# Tenm3 (Teneurin-3) in Mus musculus [Q9WTS6]

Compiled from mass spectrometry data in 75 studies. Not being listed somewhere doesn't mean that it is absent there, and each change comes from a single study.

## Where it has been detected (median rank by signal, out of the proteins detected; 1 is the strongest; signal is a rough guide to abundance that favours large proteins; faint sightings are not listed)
* MIN6 cells: no. 680 of 8300 (1 study)
* embryo head: no. 2000 of 7400 (1 study)
* dentate gyrus: no. 1600 of 4700 (1 study)
* cerebral cortex: no. 2200 of 6300 (5 studies, 820 to 4300)
* cortical neurons: no. 2400 of 6500 (4 studies, 1500 to 3500)
* GT1-7 cells: no. 1900 of 3700 (1 study)
* striatum: no. 3200 of 7800 (3 studies, 2300 to 4200)
* MEF cells: no. 2600 of 5100 (1 study)
* hippocampus: no. 3000 of 6200 (16 studies, middle half 2600 to 3700)
* thoracic aorta: no. 3400 of 7900 (1 study)
* cortico-hippocampal neurons: no. 2500 of 3800 (1 study)
* primary neurons: no. 4100 of 9200 (1 study)
* brain: no. 3700 of 6900 (11 studies, middle half 2700 to 4200)
* cortical GFP-negative cells: no. 3000 of 4700 (1 study)
* cortical neurons (Mus musculus with West Nile virus): no. 3100 of 4800 (1 study)
* thalamus: no. 4300 of 8800 (1 study)
* Neuro-2a cells: no. 4000 of 7200 (2 studies, 3800 to 4200)
* cortex: no. 4000 of 6700 (1 study)
* liver: no. 4400 of 8000 (2 studies, 3600 to 5200)
* hippocampal neurons: no. 4400 of 8000 (1 study)
* podocytes: no. 4500 of 7400 (1 study)
* anterior presomitic mesoderm: no. 4700 of 7800 (1 study)
* posterior presomitic mesoderm: no. 4700 of 7800 (1 study)
* somites: no. 4800 of 7800 (1 study)
* embryonic stem cells: no. 4400 of 6600 (4 studies, 3500 to 5600)
* kidney: no. 5800 of 11000 (1 study)
* blood progenitor cells: no. 5500 of 8300 (1 study)
* glomeruli: no. 6200 of 9700 (1 study)

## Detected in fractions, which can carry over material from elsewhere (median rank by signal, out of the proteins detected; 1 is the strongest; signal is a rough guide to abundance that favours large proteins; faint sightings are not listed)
* embryonic fibroblasts, cell surface: no. 140 of 570 (1 study)
* embryonic stem cells, cell surface: no. 280 of 1000 (1 study)
* brain, membranes: no. 820 of 4300 (2 studies, 790 to 840)
* GT1-7 cells, light organelle pellet: no. 780 of 3500 (1 study)
* GT1-7 cells, mitochondria: no. 900 of 3400 (1 study)
* cerebral cortex, synaptoneurosomes: no. 1800 of 8600 (1 study)

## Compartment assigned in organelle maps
* endoplasmic reticulum (UniProt gives cell membrane and cell projection): cortical neurons

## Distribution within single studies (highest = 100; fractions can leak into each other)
* brain 100, liver 63, kidney 50
* olfactory bulb 100, hippocampus 74, septum 62, striatum 61, down to cerebellum 24

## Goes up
* Zbed6 knockout vs wild type [C2C12 mouse myoblast cells]: 2.5×
* DSS colitis day 10 vs healthy [decellularized extracellular matrix of colon from mice]: 4× (n=5)
* 2i + LIF medium vs serum + LIF medium [46C mouse embryonic stem cells]: 2× (n=2)
* E17 vs E15.5 [polysome fraction from neocortex of CD-1 mice]: 4.1× (n=3)
* spared nerve injury vs sham surgery, 14 days after [sciatic nerve of 4-week-old female mice]: 2.2× (n=5)
* spared nerve injury vs sham surgery, 7 days after [sciatic nerve of 12-week-old male mice]: quantified only in male 12w SNI d7 (n=6)
* spared nerve injury vs sham surgery, 14 days after [sciatic nerve of 4-week-old male mice]: 2.2× (n=6)
* low-pain neuromas vs uninjured intact nerves [sciatic nerve tissue of adult mice]: 1.5× (n=6)
* high-pain neuromas vs uninjured intact nerves [sciatic nerve tissue of adult mice]: 1.4× (n=6)

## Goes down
* 4 weeks vs 1 week of age [brain of C57BL/6J mice]: 2.3× (n=9)
* oxaliplatin (50 uM, 48 h) vs vehicle [cultured dorsal root ganglion explants of adult wild-type mice]: 2.3× (n=4)
* oxaliplatin (25 uM, 48 h) vs vehicle [cultured dorsal root ganglion explants of adult wild-type mice]: 2.4× (n=4)
* 24 h 2D culture of primary hepatocytes vs whole liver [primary hepatocytes isolated from liver of adult male C57BL/6NTac mice and 2D-cultured vs liver of adult male C57BL/6NTac mice]: quantified only in Liver (n=8)

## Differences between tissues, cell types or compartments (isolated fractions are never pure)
* kidney vs brain [Mus musculus]: 2.1× lower (n=2)
* liver vs brain [Mus musculus]: 1.6× lower (n=2)
* nucleus vs whole cell input [mouse neural stem cells]: 1.8× higher (n=4)

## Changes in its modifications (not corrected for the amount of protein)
* S116 phosphorylation (Q9WTS6): HBSS starvation (1 h) vs fed DMEM, in ULK1-re-expressing cells [ULK1/ULK2 double knockout mouse embryonic fibroblasts]: 1.5× lower (n=5)
* Y41 phosphotyrosine (Q9WTS6): Fgfr2 lacking exon 18 vs full-length Fgfr2 [mouse NMuMG mammary epithelial cells stably expressing the indicated construct]: 1.6× higher (n=3)